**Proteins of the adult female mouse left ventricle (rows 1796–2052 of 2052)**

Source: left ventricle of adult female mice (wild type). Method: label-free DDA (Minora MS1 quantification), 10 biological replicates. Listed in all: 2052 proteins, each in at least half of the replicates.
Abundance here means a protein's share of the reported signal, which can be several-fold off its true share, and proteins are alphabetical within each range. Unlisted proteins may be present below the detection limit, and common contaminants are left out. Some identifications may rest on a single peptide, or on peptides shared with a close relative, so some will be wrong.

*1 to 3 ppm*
- Actbl2, Beta-actin-like protein 2
- Acy3, N-acyl-aromatic-L-amino acid amidohydrolase (carboxylate-forming)
- Ago2, Protein argonaute-2
- Ammecr1l, AMMECR1-like protein
- Anp32b, Acidic leucine-rich nuclear phosphoprotein 32 family member B
- Aoc3, Amine oxidase [copper-containing] 3
- Ap1g1, AP-1 complex subunit gamma-1
- Apex1, DNA repair nuclease/redox regulator APEX1
- Apmap, Adipocyte plasma membrane-associated protein
- Armc1, Armadillo repeat-containing protein 1
- Arpc4, Actin-related protein 2/3 complex subunit 4
- Atpaf1, ATP synthase mitochondrial F1 complex assembly factor 1
- Azgp1, Zinc-alpha-2-glycoprotein
- Brox, BRO1 domain-containing protein BROX
- Camk2a, Calcium/calmodulin-dependent protein kinase type II subunit alpha
- Cd47, Leukocyte surface antigen CD47
- Cdh5, Cadherin-5
- Ceacam1, Cell adhesion molecule CEACAM1
- Cfap221, Cilia- and flagella-associated protein 221
- Cfd, Complement factor D
- Chordc1, Cysteine and histidine-rich domain-containing protein 1
- Ckap4, Cytoskeleton-associated protein 4
- Cnn3, Calponin-3
- Copb1, Coatomer subunit beta
- Copb2, Coatomer subunit beta'
- Cotl1, Coactosin-like protein
- Crkl, Crk-like protein
- Csl, Citrate synthase
- Cyb5b, Cytochrome b5 type B
- Ddost, Dolichyl-diphosphooligosaccharide--protein glycosyltransferase 48 kDa subunit
- Dhrs7c, Dehydrogenase/reductase SDR family member 7C
- Dnm2, Dynamin-2
- Ehbp1l1, EH domain-binding protein 1-like protein 1
- Eif3b, Eukaryotic translation initiation factor 3 subunit B
- Eif3d, Eukaryotic translation initiation factor 3 subunit D
- Emc2, ER membrane protein complex subunit 2
- Fadd, FAS-associated death domain protein
- Fdxr, NADPH:adrenodoxin oxidoreductase, mitochondrial
- Gbp6, Guanylate-binding protein 6
- Gpsm1, G-protein-signaling modulator 1
- H2-K1, H-2 class I histocompatibility antigen, K-B alpha chain
- H2-Q10, H-2 class I histocompatibility antigen, Q10 alpha chain
- Higd2a, HIG1 domain family member 2A
- Hip1, Huntingtin-interacting protein 1
- Hnrnph3, Heterogeneous nuclear ribonucleoprotein H3
- Igkv9-124, Immunoglobulin kappa chain variable 9-124
- Impdh2, Inosine-5'-monophosphate dehydrogenase 2
- Inmt, Indolethylamine N-methyltransferase
- Isg15, Ubiquitin-like protein ISG15
- Lcp1, Plastin-2
- Lgmn, Legumain
- Lsm2, U6 snRNA-associated Sm-like protein LSm2
- Ly6a, Lymphocyte antigen 6A-2/6E-1
- Map2k1, Dual specificity mitogen-activated protein kinase kinase 1
- Map3k20, Mitogen-activated protein kinase kinase kinase 20
- Mapk1, Mitogen-activated protein kinase 1
- Mapk14, Mitogen-activated protein kinase 14
- March1, E3 ubiquitin-protein ligase MARCH1
- Metap1, Methionine aminopeptidase 1
- Methig1, Methyltransferase hypoxia-inducible domain-containing 1
- Mfn2, Mitofusin-2
- Mipep, Mitochondrial intermediate peptidase
- Mrpl10, Large ribosomal subunit protein uL10m
- Mrpl32, Large ribosomal subunit protein bL32m
- Mrpl4, Large ribosomal subunit protein uL4m
- Mtdh, Protein LYRIC
- Mylk, Myosin light chain kinase, smooth muscle
- Nagk, N-acetyl-D-glucosamine kinase
- Ndrg1, Protein NDRG1
- Ndufaf1, Complex I intermediate-associated protein 30, mitochondrial
- Ostc, Oligosaccharyltransferase complex subunit OSTC
- P01644, Ig kappa chain V-V region HP R16.7
- Pdpk1, 3-phosphoinositide-dependent protein kinase 1
- Pf4, Platelet factor 4
- Pfdn5, Prefoldin subunit 5
- Pitpna, Phosphatidylinositol transfer protein alpha isoform
- Plpp3, Phospholipid phosphatase 3
- Ppm1g, Protein phosphatase 1G
- Ppp1r12c, Protein phosphatase 1 regulatory subunit 12C
- Ppp3r1, Calcineurin subunit B type 1
- Prob1, Proline-rich basic protein 1
- Ptbp1, Polypyrimidine tract-binding protein 1
- Ptpa, Serine/threonine-protein phosphatase 2A activator
- Rab35, Ras-related protein Rab-35
- Rab5a, Ras-related protein Rab-5A
- Rnf114, E3 ubiquitin-protein ligase RNF114
- S100a9, Protein S100-A9
- Sar1a, GTP-binding protein SAR1a
- Sec22b, Vesicle-trafficking protein SEC22b
- Slc35f6, Solute carrier family 35 member F6
- Slk, STE20-like serine/threonine-protein kinase
- Spag9, C-Jun-amino-terminal kinase-interacting protein 4
- Spryd4, SPRY domain-containing protein 4
- Sspn, Sarcospan
- Supv3l1, ATP-dependent RNA helicase SUPV3L1, mitochondrial
- Tmem38a, Trimeric intracellular cation channel type A
- Tnfaip8, Tumor necrosis factor alpha-induced protein 8
- Triap1, TP53-regulated inhibitor of apoptosis 1
- Trim55, Tripartite motif-containing 55
- Trmt112, Multifunctional methyltransferase subunit TRM112-like protein
- Txnrd1, Thioredoxin reductase 1, cytoplasmic
- Uggt1, UDP-glucose:glycoprotein glucosyltransferase 1
- Uqcc1, Ubiquinol-cytochrome c reductase complex assembly factor 1
- Xpo1, Exportin-1

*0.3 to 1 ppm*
- Aars1, Alanine--tRNA ligase, cytoplasmic
- Acy1, Aminoacylase-1
- Agt, Angiotensinogen
- Aldoart1, Fructose-bisphosphate aldolase
- Alpl, Alkaline phosphatase, tissue-nonspecific isozyme
- Ampd3, AMP deaminase
- Atad5, ATPase family AAA domain-containing protein 5
- Atp1b3, Sodium/potassium-transporting ATPase subunit beta-3
- Bag6, Large proline-rich protein BAG6
- Bmp10, Bone morphogenetic protein 10
- Camk1, Calcium/calmodulin-dependent protein kinase type 1
- Ccdc127, Coiled-coil domain-containing protein 127
- Cd86, T-lymphocyte activation antigen CD86
- Clint1, Clathrin interactor 1
- Clpx, ATP-dependent clpX-like chaperone, mitochondrial
- Copz1, Coatomer subunit zeta-1
- Cox15, Heme A synthase COX15
- Csrp2, Cysteine and glycine-rich protein 2
- Dcun1d1, DCN1-like protein 1
- Dnajc11, DnaJ homolog subfamily C member 11
- Dnajc7, DnaJ homolog subfamily C member 7
- Eif3h, Eukaryotic translation initiation factor 3 subunit H
- Eif5b, Eukaryotic translation initiation factor 5B
- Entpd2, Ectonucleoside triphosphate diphosphohydrolase 2
- Faf2, FAS-associated factor 2
- Fars2, Phenylalanine--tRNA ligase, mitochondrial
- Flot2, Flotillin 2, isoform CRA_a
- Gcat, 2-amino-3-ketobutyrate coenzyme A ligase, mitochondrial
- Gpcpd1, Glycerophosphocholine phosphodiesterase GPCPD1
- Hmbs, Porphobilinogen deaminase
- Hmgn2, Non-histone chromosomal protein HMG-17
- Iah1, Isoamyl acetate-hydrolyzing esterase 1 homolog
- Kpna3, Importin subunit alpha-4
- Lamtor3, Ragulator complex protein LAMTOR3
- Mars2, Methionine--tRNA ligase, mitochondrial
- Mcts1, Malignant T-cell-amplified sequence 1
- Mfap4, Microfibril-associated glycoprotein 4
- Mmrn2, Multimerin-2
- Mri1, Methylthioribose-1-phosphate isomerase
- Mrpl15, Large ribosomal subunit protein uL15m
- Mrpl40, Large ribosomal subunit protein mL40
- Mrpl46, Large ribosomal subunit protein mL46
- Mrps2, Small ribosomal subunit protein uS2m
- Mt1, Metallothionein-1
- Mtm1, Myotubularin
- Mup9, Major urinary protein 9
- Mypn, Myopalladin
- Naalad2, N-acetylated alpha-linked acidic dipeptidase 2, isoform CRA_a
- Ndel1, Nuclear distribution protein nudE-like 1
- Nln, Neurolysin, mitochondrial
- Parl, Presenilin-associated rhomboid-like protein, mitochondrial
- Pars2, Probable proline--tRNA ligase, mitochondrial
- Pcyox1, Prenylcysteine oxidase 1
- Pgm2, Phosphopentomutase
- Phka1, Phosphorylase b kinase regulatory subunit
- Phldb1, Pleckstrin homology-like domain family B member 1
- Prkca, Protein kinase C
- Prpf19, Pre-mRNA-processing factor 19
- Prrc1, Protein PRRC1
- Psmd7, 26S proteasome non-ATPase regulatory subunit 7
- Ptgis, Prostacyclin synthase
- Ptms, Parathymosin
- Pxn, Paxillin
- Qrsl1, Glutamyl-tRNA(Gln) amidotransferase subunit A, mitochondrial
- Rap1gds1, Rap1 GTPase-GDP dissociation stimulator 1
- Rasip1, Ras-interacting protein 1
- Rexo2, Oligoribonuclease, mitochondrial
- Rps23, Small ribosomal subunit protein uS12
- Sae1, SUMO-activating enzyme subunit 1
- Sars, Serine--tRNA ligase, cytoplasmic
- Sec11a, Signal peptidase complex catalytic subunit SEC11
- Sec24b, Sec24-related gene family, member B (S. cerevisiae)
- Sept8, Septin-8
- Snrnp200, U5 small nuclear ribonucleoprotein 200 kDa helicase
- Syngap1, Ras/Rap GTPase-activating protein SynGAP
- Tapbp, Tapasin
- Tjp1, Tight junction protein 1
- Tmod4, Tropomodulin-4
- Tmx3, Protein disulfide-isomerase TMX3
- Tnrc6c, Trinucleotide repeat-containing gene 6C protein
- Tpp2, Tripeptidyl-peptidase 2
- Trim28, Transcription intermediary factor 1-beta
- Ube2o, (E3-independent) E2 ubiquitin-conjugating enzyme UBE2O
- Ubxn6, UBX domain-containing protein 6
- Vps26b, Vacuolar protein sorting-associated protein 26B
- Yars2, Tyrosine--tRNA ligase, mitochondrial

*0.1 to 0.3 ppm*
- Abat, 4-aminobutyrate aminotransferase, mitochondrial
- Actr10, Actin-related protein 10
- Ahsp, Alpha-hemoglobin-stabilizing protein
- Ankrd17, Ankyrin repeat domain-containing protein 17
- Arhgef1, Rho guanine nucleotide exchange factor 1
- Atl3, Atlastin-3
- Bzw1, Basic leucine zipper and W2 domain-containing protein 1
- Ccdc47, PAT complex subunit CCDC47
- Clptm1, Putative lipid scramblase CLPTM1
- Dab2, Disabled homolog 2
- Ddo, D-aspartate oxidase
- Ddx19a, ATP-dependent RNA helicase DDX19A
- Eif4e, Eukaryotic translation initiation factor 4E
- Glg1, Golgi apparatus protein 1
- H3-5, Histone H3.3C
- Huwe1, E3 ubiquitin-protein ligase HUWE1
- Igbp1, Immunoglobulin-binding protein 1
- Inpp5a, Inositol polyphosphate-5-phosphatase A
- Lifr, Leukemia inhibitory factor receptor
- Mcl1, Induced myeloid leukemia cell differentiation protein Mcl-1 homolog
- Mybbp1a, Myb-binding protein 1A
- Myef2, Myelin expression factor 2
- Naa10, N-acetyltransferase ARD1 homolog (S. cerevisiae), isoform CRA_b
- Npepl1, Probable aminopeptidase NPEPL1
- Numa1, Nuclear mitotic apparatus protein 1
- Optn, Optineurin
- Osbpl1a, Oxysterol-binding protein-related protein 1
- Pcyt2, Ethanolamine-phosphate cytidylyltransferase
- Pyurf, Protein preY, mitochondrial
- Rab11fip5, Rab11 family-interacting protein 5
- Rars2, Probable arginine--tRNA ligase, mitochondrial
- Rpia, Ribose-5-phosphate isomerase
- Scpep1, Retinoid-inducible serine carboxypeptidase
- Sec24c, SEC24 related gene family, member C (S. cerevisiae), isoform CRA_a
- Snrpd1, Small nuclear ribonucleoprotein Sm D1
- Sqstm1, Sequestosome-1
- Stard10, START domain-containing protein 10
- Stk24, Serine/threonine-protein kinase 24
- Tbc1d4, TBC1 domain family member 4
- Tmx2, Thioredoxin-related transmembrane protein 2
- Uap1l1, UDP-N-acetylhexosamine pyrophosphorylase-like protein 1

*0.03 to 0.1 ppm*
- Ambp, Protein AMBP
- Cdc42bpb, Serine/threonine-protein kinase MRCK beta
- CEFIP, Cardiac-enriched FHL2-interacting protein
- Cul5, Cullin-5
- Eef2k, Eukaryotic elongation factor 2 kinase
- Eif2b2, Translation initiation factor eIF2B subunit beta
- Fhod3, FH1/FH2 domain-containing protein 3
- Fkbp15, FK506-binding protein 15
- Insr, Insulin receptor
- Kcmf1, E3 ubiquitin-protein ligase KCMF1
- Mrps33, Small ribosomal subunit protein mS33
- Phf11, PHD finger protein 11
- Pkia, cAMP-dependent protein kinase inhibitor alpha
- Pls1, Plastin-1
- Ptpn12, Tyrosine-protein phosphatase non-receptor type 12
- Ranbp3, Ran-binding protein 3
- Serpinf1, Pigment epithelium-derived factor
- Sf3b1, Splicing factor 3B subunit 1

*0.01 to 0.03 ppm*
- Cd5l, CD5 antigen-like
- Eif3i, Eukaryotic translation initiation factor 3 subunit I
- Lima1, LIM domain and actin-binding protein 1
- Scamp1, Secretory carrier-associated membrane protein 1
- Smarcc2, SWI/SNF complex subunit SMARCC2
- Tpd52, Tumor protein D52
- Ube3a, Ubiquitin-protein ligase E3A

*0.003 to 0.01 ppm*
- Fbxo40, F-box only protein 40